# Whole-cell proteome of VPS35 D620N knock-in mouse embryonic fibroblasts treated with vehicle (rows 1–319 of 7673)

Immortalized embryonic fibroblasts from mice homozygous for the Parkinson's disease mutation D620N in the retromer subunit VPS35, expressing the LysoTag lysosome handle, were treated with DMSO as the vehicle control for the LRRK2 kinase inhibitor MLi-2. This is the whole-cell input taken before lysosome purification.

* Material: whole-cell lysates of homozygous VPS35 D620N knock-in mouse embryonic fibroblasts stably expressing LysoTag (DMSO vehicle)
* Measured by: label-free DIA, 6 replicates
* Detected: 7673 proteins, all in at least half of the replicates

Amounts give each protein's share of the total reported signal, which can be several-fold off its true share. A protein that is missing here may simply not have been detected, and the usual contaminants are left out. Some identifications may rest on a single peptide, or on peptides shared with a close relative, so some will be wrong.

* H2bc7/H2bc3/Hist1h2bp  31000 ppm
* Hist1h2af  23000 ppm
* H4c1  19000 ppm
* H3c1/H3c2  15000 ppm
* Actb/Actg1  13000 ppm
* H1-2  11000 ppm
* Vim  8300 ppm
* Fn1  8100 ppm
* H1-4  7800 ppm
* H1-5  7300 ppm
* Tpm1  7300 ppm
* Eef1a1  7000 ppm
* Rps27a  6400 ppm
* Gapdh  5900 ppm
* Hsp90ab1  5400 ppm
* Hspa8  5400 ppm
* Tuba1c  5000 ppm
* Ppia  4800 ppm
* Hsp90b1  4500 ppm
* Hspa5  4000 ppm
* Tubb5  4000 ppm
* Slc25a5  4000 ppm
* H2ax  3900 ppm
* Serpinh1  3800 ppm
* Rpl22  3700 ppm
* Rpl23a  3300 ppm
* Hnrnpa2b1  3300 ppm
* Lgals1  3100 ppm
* Eif4a1  3100 ppm
* Rps6  3000 ppm
* Lmna  2900 ppm
* Pfn1  2900 ppm
* Hnrnpu  2800 ppm
* Slc25a4  2800 ppm
* Rpl6  2700 ppm
* Calr  2700 ppm
* Pdia3  2700 ppm
* Fus  2600 ppm
* Hspe1  2500 ppm
* Flna  2500 ppm
* Actn4  2400 ppm
* Npm1  2400 ppm
* Pkm  2400 ppm
* Hspd1  2400 ppm
* Rpsa  2400 ppm
* Ncl  2400 ppm
* Atp5f1a  2400 ppm
* Rack1  2300 ppm
* Atp5f1b  2300 ppm
* Rps14  2300 ppm
* P4hb  2300 ppm
* Rps8  2300 ppm
* Rps3  2300 ppm
* Mdh2  2300 ppm
* Rpl7  2200 ppm
* Rps2  2100 ppm
* Rps4x  2100 ppm
* Rps10  2100 ppm
* Rpl27a  2100 ppm
* Rpl35  2100 ppm
* Rab33b  2000 ppm
* Col1a1  2000 ppm
* Rtn4  2000 ppm
* Rps3a  2000 ppm
* Msn  2000 ppm
* H2az1/H2az2  2000 ppm
* Rps12  2000 ppm
* Ran  1900 ppm
* Rpl18  1900 ppm
* Hnrnpd  1900 ppm
* Rpl4  1900 ppm
* Rps9  1900 ppm
* Rps16  1900 ppm
* Rps13  1900 ppm
* Rps7  1900 ppm
* Rpl11  1900 ppm
* Eno1  1800 ppm
* Ldha  1800 ppm
* Rps15a  1800 ppm
* Nme2  1800 ppm
* Hnrnpk  1800 ppm
* Rpl26  1700 ppm
* Rpl14  1700 ppm
* Rpl27  1700 ppm
* Rpl30  1700 ppm
* Rps26  1700 ppm
* Rpl13  1700 ppm
* Eef2  1700 ppm
* Myh9  1700 ppm
* Ywhaz  1700 ppm
* Rpl10a  1700 ppm
* Rab1a  1600 ppm
* Rps21  1600 ppm
* Rpl10  1600 ppm
* Rps18  1600 ppm
* Rpl7a  1600 ppm
* Rpl5  1500 ppm
* Ybx1  1500 ppm
* Hnrnpa3  1500 ppm
* Tagln2  1500 ppm
* Rps11  1500 ppm
* Eef1g  1400 ppm
* Rplp0  1400 ppm
* Anxa2  1400 ppm
* Rpl32  1400 ppm
* Rpl31  1400 ppm
* Hspa9  1400 ppm
* Rpl24  1400 ppm
* Prdx1  1400 ppm
* Rps25  1400 ppm
* Pdia6  1400 ppm
* Srsf3  1300 ppm
* Pdhx  1300 ppm
* Fau  1300 ppm
* Rps23  1300 ppm
* Rpl29  1300 ppm
* Actn1  1300 ppm
* Mybbp1a  1300 ppm
* Rpl3  1300 ppm
* Hnrnpc  1300 ppm
* Rps29  1300 ppm
* Trap1  1300 ppm
* Rps20  1200 ppm
* Thbs1  1200 ppm
* Flnb  1200 ppm
* Rpl21  1200 ppm
* Cavin1  1200 ppm
* Rhoa  1200 ppm
* Rpl39  1200 ppm
* Cs  1200 ppm
* Hnrnpa1  1200 ppm
* Ddx5  1200 ppm
* Ppib  1200 ppm
* Rpl8  1200 ppm
* Rps28  1200 ppm
* Rps27  1200 ppm
* Creld2  1100 ppm
* Rpl15  1100 ppm
* Slc25a3  1100 ppm
* Lrrc59  1100 ppm
* Pcbp1  1100 ppm
* Arhgdia  1100 ppm
* Pgk1  1100 ppm
* Pcbp2  1100 ppm
* Tagln  1100 ppm
* Rpl19  1100 ppm
* Rps5  1100 ppm
* Fbln2  1100 ppm
* Sfpq  1100 ppm
* Pabpc1  1100 ppm
* Ptbp1  1100 ppm
* Rpl23  1100 ppm
* Vcp  1100 ppm
* Hnrnpab  1100 ppm
* Srsf6  1100 ppm
* Myl12b  1100 ppm
* Tpm2  1100 ppm
* Rpl13a  1100 ppm
* Shmt2  1000 ppm
* Tuba4a  1000 ppm
* Plec  1000 ppm
* Calu  1000 ppm
* Vdac1  1000 ppm
* Rbm3  1000 ppm
* Hsp90aa1  1000 ppm
* Myh10  990 ppm
* Rap1b  980 ppm
* Vcl  970 ppm
* Hspa4l  950 ppm
* Capzb  940 ppm
* Psmb1  940 ppm
* Trim28  930 ppm
* Anxa5  910 ppm
* Aldoa  910 ppm
* H1-1  910 ppm
* Rpl35a  910 ppm
* Cct7  910 ppm
* Rpl18a  900 ppm
* Arf4  900 ppm
* Canx  900 ppm
* Hnrnpf  890 ppm
* Got2  890 ppm
* Ctsd  880 ppm
* Ddx21  870 ppm
* Hnrnph1  860 ppm
* Rps17  860 ppm
* Rpl36  850 ppm
* Rpl12  850 ppm
* Atp1a1  830 ppm
* Hnrnpm  830 ppm
* Tpm4  830 ppm
* Cbx3  820 ppm
* Snrpe  820 ppm
* Rps19  810 ppm
* Cltc  810 ppm
* Txndc5  810 ppm
* Ssr1  810 ppm
* Rac1  810 ppm
* Srsf2  800 ppm
* Rsl1d1  790 ppm
* Cad  790 ppm
* Tubb4b  790 ppm
* Prdx2  790 ppm
* Eef1b  780 ppm
* Txn  780 ppm
* Vdac3  770 ppm
* Srsf7  760 ppm
* Gcn1  760 ppm
* Cfl1  760 ppm
* Fkbp10  760 ppm
* Nono  750 ppm
* Tardbp  750 ppm
* Ganab  750 ppm
* Actbl2  740 ppm
* Eef1d  740 ppm
* Col1a2  740 ppm
* Serbp1  730 ppm
* Rpl36a  730 ppm
* Ddx39b  730 ppm
* Myl6  720 ppm
* Snrpd3  720 ppm
* Set  720 ppm
* Tmpo  720 ppm
* Rps24  720 ppm
* Atp5pd  710 ppm
* Rpn1  710 ppm
* Rbmxl1  710 ppm
* Vdac2  710 ppm
* Atp5po  710 ppm
* Vat1  710 ppm
* Rpl9  700 ppm
* Cyb5r3  700 ppm
* Rab7a  690 ppm
* Hnrnpl  690 ppm
* Eno2  690 ppm
* Glud1  690 ppm
* Rpn2  690 ppm
* Itgb1  690 ppm
* Rpl17  680 ppm
* Ddx39a  680 ppm
* Phb2  680 ppm
* Pdia4  670 ppm
* Fhl1  670 ppm
* Cox4i1  670 ppm
* Snu13  670 ppm
* Ak2  670 ppm
* Rpl28  670 ppm
* Atp5mf  660 ppm
* Ckap4  660 ppm
* Oat  660 ppm
* Gnb2  660 ppm
* Ddx3x  660 ppm
* G3bp1  660 ppm
* Atp5mk  660 ppm
* Atp5mg  660 ppm
* Phb1  650 ppm
* Hnrnpa0  650 ppm
* Ywhae  650 ppm
* Cox6c  640 ppm
* Ptges3  640 ppm
* Prdx4  630 ppm
* Khdrbs1  630 ppm
* Pa2g4  620 ppm
* Fbl  620 ppm
* Qars1  620 ppm
* Arpc4  620 ppm
* Cnbp  620 ppm
* Psat1  620 ppm
* Sarnp  610 ppm
* Myadm  610 ppm
* Capza2  610 ppm
* Ddost  610 ppm
* Gnai2  600 ppm
* Etfb  600 ppm
* Mcm5  590 ppm
* Prpf19  590 ppm
* Etfa  590 ppm
* Cct4  580 ppm
* Snrpd1  580 ppm
* Rpl38  580 ppm
* Cct8  580 ppm
* Rplp2  580 ppm
* Psma1  580 ppm
* Tpi1  580 ppm
* Cct2  570 ppm
* Mtco2  570 ppm
* Fbn1  570 ppm
* Caprin1  570 ppm
* Gsn  570 ppm
* Hmgb1  560 ppm
* Pcna  560 ppm
* Cd44  560 ppm
* Flnc  560 ppm
* Rpl34  560 ppm
* Cdc42  560 ppm
* Prdx5  560 ppm
* Ctsb  550 ppm
* Lman1  540 ppm
* Col12a1  540 ppm
* Arf1  540 ppm
* S100a4  540 ppm
* Ywhag  540 ppm
* Snrpb  540 ppm
* Rab11b  540 ppm
* P4ha1  540 ppm
* Myo1c  530 ppm
* Elavl1  530 ppm
* Phgdh  530 ppm
* Lgals3  530 ppm
* Lamp2  530 ppm
* Macroh2a2  530 ppm
* Khsrp  530 ppm
* Atp1b1  530 ppm
* Tkt  530 ppm
* Pgam1  530 ppm
* Anxa1  520 ppm
* Cyp51a1  520 ppm
* Snrpd2  520 ppm
* Macroh2a1  520 ppm

Histones, actins, vimentin and fibronectin lead the list, reflecting the nuclei, cytoskeleton and secreted matrix of cultured fibroblasts. The six replicates are technical repeats from a single immortalized cell line, not independent animals.